## Soluble proteome of human abdominal aortic aneurysm wall tissue [1-200 of 601]

Aneurysmal abdominal aortic wall was resected from patients during open surgical repair. Any intraluminal thrombus was dissected away and the tissue was washed before freezing. Samples were homogenised by bead-beating with zirconium dioxide beads in one of three lysis buffers (RIPA, urea/thiourea or HEPES). Only the soluble fraction was analysed; the insoluble pellet, likely rich in membrane and extracellular matrix proteins, was set aside.

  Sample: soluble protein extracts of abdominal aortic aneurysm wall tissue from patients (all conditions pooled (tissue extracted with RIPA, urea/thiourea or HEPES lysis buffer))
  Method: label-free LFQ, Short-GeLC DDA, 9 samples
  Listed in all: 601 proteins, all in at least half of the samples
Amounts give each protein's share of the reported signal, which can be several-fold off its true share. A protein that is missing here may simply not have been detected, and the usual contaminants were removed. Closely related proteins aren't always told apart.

| gene | protein id | protein | share (%) |
| --- | --- | --- | --- |
| ALB | P02768 | Albumin | 15 |
| HBB | P68871 | Hemoglobin subunit beta | 14 |
| HBA1 | P69905 | Hemoglobin subunit alpha | 10 |
| ACTG1 | P63261 | Actin, cytoplasmic 2 | 4.2 |
| IGKC | P01834 | Immunoglobulin kappa constant | 3.8 |
| IGHG1 | P01857 | Immunoglobulin heavy constant gamma 1 | 2.9 |
| FGG | P02679 | Fibrinogen gamma chain | 1.6 |
| FGB | P02675 | Fibrinogen beta chain | 1.4 |
| ACTA2/ACTG2 | P62736 | Actin, aortic smooth muscle | 1.3 |
| FTL | P02792 | Ferritin light chain | 1.1 |
| IGHG2 | P01859 | Immunoglobulin heavy constant gamma 2 | 1 |
| SERPINA1 | P01009 | Alpha-1-antitrypsin | 0.99 |
| IGHG3 | P01860 | Immunoglobulin heavy constant gamma 3 | 0.96 |
| BGN | P21810 | Biglycan | 0.93 |
| CA1 | P00915 | Carbonic anhydrase 1 | 0.93 |
| IGLL5/IGLC1 | B9A064 | Immunoglobulin lambda-like polypeptide 5 | 0.8 |
| VIM | P08670 | Vimentin | 0.78 |
| COL6A3 | P12111 | Collagen alpha-3(VI) chain | 0.78 |
| PRDX2 | P32119 | Peroxiredoxin-2 | 0.74 |
| FGA | P02671 | Fibrinogen alpha chain | 0.74 |
| IGHA1 | P01876 | Immunoglobulin heavy constant alpha 1 | 0.69 |
| POSTN | Q15063 | Periostin | 0.66 |
| HBD | P02042 | Hemoglobin subunit delta | 0.63 |
| LUM | P51884 | Lumican | 0.62 |
| ANXA2/ANXA2P2 | P07355 | Annexin A2 | 0.61 |
| HP | P00738 | Haptoglobin | 0.59 |
| H2AC18/H2AC20 | Q6FI13 | Histone H2A type 2-A | 0.58 |
| COL1A1 | P02452 | Collagen alpha-1(I) chain | 0.55 |
| GAPDH | P04406 | Glyceraldehyde-3-phosphate dehydrogenase | 0.53 |
| COL6A1 | P12109 | Collagen alpha-1(VI) chain | 0.52 |
| TF | P02787 | Serotransferrin | 0.48 |
| THBS1 | P07996 | Thrombospondin-1 | 0.46 |
| H2BC13/H2BC9/H2BC15/… | Q99880 | Histone H2B type 1-L | 0.43 |
| PRELP | P51888 | Prolargin | 0.43 |
| APOA1 | P02647 | Apolipoprotein A-I | 0.42 |
| APCS | P02743 | Serum amyloid P-component | 0.42 |
| OGN | P20774 | Mimecan | 0.4 |
| COL6A2 | P12110 | Collagen alpha-2(VI) chain | 0.4 |
| C3 | P01024 | Complement C3 | 0.38 |
| DCN | P07585 | Decorin | 0.37 |
| H3-3A/H3-4/H3-5 | P84243 | Histone H3.3 | 0.34 |
| VTN | P04004 | Vitronectin | 0.31 |
| FN1 | P02751 | Fibronectin | 0.29 |
| GC | P02774 | Vitamin D-binding protein | 0.29 |
| EEF1A1/EEF1A1P5 | P68104 | Elongation factor 1-alpha 1 | 0.26 |
| HPX | P02790 | Hemopexin | 0.26 |
| H4C1 | P62805 | Histone H4 | 0.26 |
| TAGLN | Q01995 | Transgelin | 0.24 |
| TUBA1B | P68363 | Tubulin alpha-1B chain | 0.22 |
| TUBB4B | P68371 | Tubulin beta-4B chain | 0.22 |
| TPI1 | P60174 | Triosephosphate isomerase | 0.21 |
| IGKV3-20 | P01619 | Immunoglobulin kappa variable 3-20 | 0.21 |
| FLNA | P21333 | Filamin-A | 0.21 |
| YWHAZ | P63104 | 14-3-3 protein zeta/delta | 0.21 |
| COL14A1 | Q05707 | Collagen alpha-1(XIV) chain | 0.21 |
| CFL1 | P23528 | Cofilin-1 | 0.2 |
| TGFBI | Q15582 | Transforming growth factor-beta-induced protein ig-h3 | 0.2 |
| CLU | P10909 | Clusterin | 0.2 |
| RPS27A/UBC/UBB | P62979 | Ubiquitin-ribosomal protein eS31 fusion protein | 0.2 |
| ANXA1 | P04083 | Annexin A1 | 0.18 |
| PLG | P00747 | Plasminogen | 0.18 |
| ACTN1 | P12814 | Alpha-actinin-1 | 0.18 |
| ORM1 | P02763 | Alpha-1-acid glycoprotein 1 | 0.18 |
| IGHV3-72 | A0A0B4J1Y9 | Immunoglobulin heavy variable 3-72 | 0.17 |
| PRDX1 | Q06830 | Peroxiredoxin-1 | 0.17 |
| BLVRB | P30043 | Flavin reductase (NADPH) | 0.17 |
| FTH1 | P02794 | Ferritin heavy chain | 0.17 |
| FBLN1 | P23142 | Fibulin-1 | 0.16 |
| PFN1 | P07737 | Profilin-1 | 0.16 |
| TNC | P24821 | Tenascin | 0.16 |
| TTR | P02766 | Transthyretin | 0.15 |
| PKM | P14618 | Pyruvate kinase PKM | 0.15 |
| IGKV2-28/IGKV2D-28/IGKV2D-40/… | A0A075B6P5 | Immunoglobulin kappa variable 2-28 | 0.15 |
| PPIA | P62937 | Peptidyl-prolyl cis-trans isomerase A | 0.15 |
| LMNA | P02545 | Prelamin-A/C | 0.15 |
| A2M | P01023 | Alpha-2-macroglobulin | 0.15 |
| MYH9 | P35579 | Myosin-9 | 0.15 |
| SLC4A1 | P02730 | Band 3 anion transport protein | 0.15 |
| ANXA5 | P08758 | Annexin A5 | 0.15 |
| PGK1 | P00558 | Phosphoglycerate kinase 1 | 0.15 |
| ENO1 | P06733 | Alpha-enolase | 0.15 |
| APOH | P02749 | Beta-2-glycoprotein 1 | 0.14 |
| LCP1 | P13796 | Plastin-2 | 0.14 |
| COL12A1 | Q99715 | Collagen alpha-1(XII) chain | 0.14 |
| CA2 | P00918 | Carbonic anhydrase 2 | 0.14 |
| SOD2 | P04179 | Superoxide dismutase [Mn], mitochondrial | 0.13 |
| MFAP4 | P55083 | Microfibril-associated glycoprotein 4 | 0.13 |
| GPX3 | P22352 | Glutathione peroxidase 3 | 0.13 |
| ANXA6 | P08133 | Annexin A6 | 0.12 |
| COL1A2 | P08123 | Collagen alpha-2(I) chain | 0.12 |
| LDHA | P00338 | L-lactate dehydrogenase A chain | 0.12 |
| HSPB1 | P04792 | Heat shock protein beta-1 | 0.12 |
| CAV1 | Q03135 | Caveolin-1 | 0.12 |
| CTSD | P07339 | Cathepsin D | 0.12 |
| ASPN | Q9BXN1 | Asporin | 0.12 |
| TUBB | P07437 | Tubulin beta chain | 0.11 |
| TPM2 | P07951 | Tropomyosin beta chain | 0.11 |
| HSP90B1 | P14625 | Endoplasmin | 0.11 |
| PSMA7/PSMA8 | O14818 | Proteasome subunit alpha type-7 | 0.11 |
| C4BPA | P04003 | C4b-binding protein alpha chain | 0.11 |
| CAT | P04040 | Catalase | 0.11 |
| ALDOA | P04075 | Fructose-bisphosphate aldolase A | 0.11 |
| SERPINA3 | P01011 | Alpha-1-antichymotrypsin | 0.11 |
| PDIA3 | P30101 | Protein disulfide-isomerase A3 | 0.11 |
| IGHM | P01871 | Immunoglobulin heavy constant mu | 0.1 |
| PRDX6 | P30041 | Peroxiredoxin-6 | 0.1 |
| ACTR3 | P61158 | Actin-related protein 3 | 0.1 |
| CALR | P27797 | Calreticulin | 0.099 |
| CFB | P00751 | Complement factor B | 0.098 |
| YWHAB | P31946 | 14-3-3 protein beta/alpha | 0.097 |
| GSN | P06396 | Gelsolin | 0.096 |
| YWHAG | P61981 | 14-3-3 protein gamma | 0.093 |
| H1-2 | P16403 | Histone H1.2 | 0.092 |
| CFH | P08603 | Complement factor H | 0.092 |
| TYMP | P19971 | Thymidine phosphorylase | 0.09 |
| HSP90AB1 | P08238 | Heat shock protein HSP 90-beta | 0.09 |
| THY1 | P04216 | Thy-1 membrane glycoprotein | 0.088 |
| AHNAK | Q09666 | Neuroblast differentiation-associated protein AHNAK | 0.087 |
| LYZ | P61626 | Lysozyme C | 0.087 |
| EFEMP1 | Q12805 | EGF-containing fibulin-like extracellular matrix protein 1 | 0.086 |
| IGHA2 | A0A0G2JMB2 | Immunoglobulin heavy constant alpha 2 (A2m marker) | 0.085 |
| HSPA8 | P11142 | Heat shock cognate 71 kDa protein | 0.082 |
| HSPA5 | P11021 | Endoplasmic reticulum chaperone BiP | 0.079 |
| YWHAE | P62258 | 14-3-3 protein epsilon | 0.079 |
| GSTP1 | P09211 | Glutathione S-transferase P | 0.079 |
| SERPINC1 | P01008 | Antithrombin-III | 0.079 |
| PEBP1 | P30086 | Phosphatidylethanolamine-binding protein 1 | 0.078 |
| CTSB | P07858 | Cathepsin B | 0.077 |
| KNG1 | P01042 | Kininogen-1 | 0.076 |
| AHSG | P02765 | Alpha-2-HS-glycoprotein | 0.076 |
| ADH1B/ADH1A | P00325 | All-trans-retinol dehydrogenase [NAD(+)] ADH1B | 0.075 |
| SOD1 | P00441 | Superoxide dismutase [Cu-Zn] | 0.075 |
| CP | P00450 | Ceruloplasmin | 0.074 |
| MDH2 | P40926 | Malate dehydrogenase, mitochondrial | 0.072 |
| F2 | P00734 | Prothrombin | 0.072 |
| RTN4 | Q9NQC3 | Reticulon-4 | 0.072 |
| TAGLN2 | P37802 | Transgelin-2 | 0.071 |
| CSRP1 | P21291 | Cysteine and glycine-rich protein 1 | 0.071 |
| C9 | P02748 | Complement component C9 | 0.071 |
| MSN | P26038 | Moesin | 0.071 |
| ADH1C | P00326 | Alcohol dehydrogenase 1C | 0.07 |
| PRTN3 | P24158 | Myeloblastin | 0.069 |
| LDHB | P07195 | L-lactate dehydrogenase B chain | 0.069 |
| ACTN4 | O43707 | Alpha-actinin-4 | 0.068 |
| CAP1 | Q01518 | Adenylyl cyclase-associated protein 1 | 0.068 |
| VCL | P18206 | Vinculin | 0.068 |
| SERPINF1 | P36955 | Pigment epithelium-derived factor | 0.068 |
| PGAM1 | P18669 | Phosphoglycerate mutase 1 | 0.068 |
| SERPINH1 | P50454 | Serpin H1 | 0.068 |
| APOB | P04114 | Apolipoprotein B-100 | 0.066 |
| TLN1 | Q9Y490 | Talin-1 | 0.066 |
| APOE | P02649 | Apolipoprotein E | 0.066 |
| VCAN | P13611 | Versican core protein | 0.066 |
| TUBA1A/TUBA3D/TUBA3C/… | Q71U36 | Tubulin alpha-1A chain | 0.065 |
| PRDX4 | Q13162 | Peroxiredoxin-4 | 0.065 |
| NME2/NME2P1 | P22392 | Nucleoside diphosphate kinase B | 0.065 |
| ELANE | P08246 | Neutrophil elastase | 0.065 |
| MYL6 | P60660 | Myosin light polypeptide 6 | 0.064 |
| C1QB | P02746 | Complement C1q subcomponent subunit B | 0.064 |
| PPIB | P23284 | Peptidyl-prolyl cis-trans isomerase B | 0.064 |
| ATP5F1B | P06576 | ATP synthase F(1) complex subunit beta, mitochondrial | 0.063 |
| F13A1 | P00488 | Coagulation factor XIII A chain | 0.063 |
| STOM | P27105 | Stomatin | 0.062 |
| WDR1 | O75083 | WD repeat-containing protein 1 | 0.062 |
| TKT | P29401 | Transketolase | 0.061 |
| MFGE8 | Q08431 | Lactadherin | 0.06 |
| C1QC | P02747 | Complement C1q subcomponent subunit C | 0.06 |
| ITIH4 | Q14624 | Inter-alpha-trypsin inhibitor heavy chain H4 | 0.06 |
| ARHGDIB | P52566 | Rho GDP-dissociation inhibitor 2 | 0.06 |
| LTF | P02788 | Lactotransferrin | 0.058 |
| DPYSL2 | Q16555 | Dihydropyrimidinase-related protein 2 | 0.057 |
| ITIH2 | P19823 | Inter-alpha-trypsin inhibitor heavy chain H2 | 0.057 |
| P4HB | P07237 | Protein disulfide-isomerase | 0.057 |
| GPI | P06744 | Glucose-6-phosphate isomerase | 0.057 |
| GNAI2 | P04899 | Guanine nucleotide-binding protein G(i) subunit alpha-2 | 0.056 |
| CLIC1 | O00299 | Chloride intracellular channel protein 1 | 0.055 |
| LGALS1 | P09382 | Galectin-1 | 0.055 |
| HSP90AA1 | P07900 | Heat shock protein HSP 90-alpha | 0.055 |
| PTBP1 | P26599 | Polypyrimidine tract-binding protein 1 | 0.055 |
| HNRNPA2B1 | P22626 | Heterogeneous nuclear ribonucleoproteins A2/B1 | 0.054 |
| SERPING1 | P05155 | Plasma protease C1 inhibitor | 0.054 |
| ITIH1 | P19827 | Inter-alpha-trypsin inhibitor heavy chain H1 | 0.053 |
| ORM2 | P19652 | Alpha-1-acid glycoprotein 2 | 0.052 |
| VCP | P55072 | Transitional endoplasmic reticulum ATPase | 0.052 |
| PARK7 | Q99497 | Parkinson disease protein 7 | 0.052 |
| AOC3 | Q16853 | Amine oxidase [copper-containing] 3 | 0.051 |
| CANX | P27824 | Calnexin | 0.051 |
| RAP1B/RAP1BL | P61224 | Ras-related protein Rap-1b | 0.05 |
| IQGAP1 | P46940 | Ras GTPase-activating-like protein IQGAP1 | 0.05 |
| SERPINF2 | P08697 | Alpha-2-antiplasmin | 0.05 |
| PDIA6 | Q15084 | Protein disulfide-isomerase A6 | 0.05 |
| ARPC1B | O15143 | Actin-related protein 2/3 complex subunit 1B | 0.05 |
| C5 | P01031 | Complement C5 | 0.049 |
| HSPA1A/HSPA1B | P0DMV8 | Heat shock 70 kDa protein 1A | 0.049 |
| BPGM | P07738 | Bisphosphoglycerate mutase | 0.048 |
| MYH11 | P35749 | Myosin-11 | 0.047 |
| RAB1A/RAB1C | P62820 | Ras-related protein Rab-1A | 0.047 |
| IGKV4-1 | P06312 | Immunoglobulin kappa variable 4-1 | 0.046 |
| IGKV1-33/IGKV1D-33 | P01594 | Immunoglobulin kappa variable 1-33 | 0.046 |
| TGM2 | P21980 | Protein-glutamine gamma-glutamyltransferase 2 | 0.046 |

Blood proteins such as albumin, haemoglobin, immunoglobulins and fibrinogen sit at the top, which reflects blood and plasma infiltration of the aneurysmal wall as well as residual blood. The vessel wall itself shows through smooth muscle actin and transgelin, collagen VI chains, periostin and small leucine-rich proteoglycans (biglycan, lumican, prolargin, mimecan, decorin). Values are each protein's percentage share of total signal, not absolute amounts. The nine extracts come from only three patients, each extracted with all three buffers, so they are not independent biological replicates. Because the insoluble fraction was not analysed, structural matrix proteins are probably underrepresented relative to the whole tissue.